Virotrap interaction partners of a full-length protein encoded by the ACTBP8 pseudogene transcript in human HEK293T cells

Virotrap captures protein complexes inside virus-like particles. The bait is fused to the HIV-1 GAG protein, which assembles and buds from the cell, carrying the bait and its binding partners with it. Particles decorated with FLAG-tagged VSV-G are pulled out of the culture supernatant with anti-FLAG beads and released with FLAG peptide. Here the bait is the full-length product of an ACTBP8 transcript annotated as a noncoding processed pseudogene, and it is compared against particles carrying the bacterial enzyme E. coli dihydrofolate reductase (eDHFR) as a neutral control bait.

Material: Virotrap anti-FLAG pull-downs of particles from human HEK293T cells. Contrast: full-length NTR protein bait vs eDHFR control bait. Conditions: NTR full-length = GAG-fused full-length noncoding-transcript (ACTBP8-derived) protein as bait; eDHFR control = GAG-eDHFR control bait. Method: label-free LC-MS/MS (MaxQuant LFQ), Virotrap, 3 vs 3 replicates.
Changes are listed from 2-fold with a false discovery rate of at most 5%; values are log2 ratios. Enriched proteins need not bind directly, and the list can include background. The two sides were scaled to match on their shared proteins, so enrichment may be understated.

Of 1012 proteins tested, 14 were enriched.

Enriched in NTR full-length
HGS (Hepatocyte growth factor-regulated tyrosine kinase substrate): +2.6, 3/3 agree; STAM (Signal transducing adapter molecule 1): +1.8, 3/3 agree; STOM (Stomatin): +1.5, 3/3 agree; GMPS (GMP synthase [glutamine-hydrolyzing]): +1.5, 3/3 agree; QSOX1 (Sulfhydryl oxidase 1): +1.4, 3/3 agree; MARCKS (Myristoylated alanine-rich C-kinase substrate): +1.3, 3/3 agree; ERH (Enhancer of rudimentary homolog): +1.3, 3/3 agree; TFG (Protein TFG): +1.3, 3/3 agree; GEMIN8 (Gem-associated protein 8): +1.2, 3/3 agree; GEMIN4 (Gem-associated protein 4): +1.2, 3/3 agree; COPG1/COPG2 (Coatomer subunit gamma-1): +1.1, 3/3 agree; MSH6 (DNA mismatch repair protein Msh6): +1.1, 3/3 agree; SLC19A1 (Reduced folate transporter): +1.0, 3/3 agree; SLC12A2 (Solute carrier family 12 member 2): +1.0, 3/3 agree.

The strongest enrichment is for HGS and STAM, which together form the ESCRT-0 complex that sorts ubiquitinated cargo at endosomes. This fits a link to membranes and vesicle traffic. GEMIN4 and GEMIN8 of the SMN complex also rise. Because the particles bud from the plasma membrane, modest gains in membrane proteins such as stomatin, MARCKS and solute carriers may partly reflect how the particles form rather than direct binding.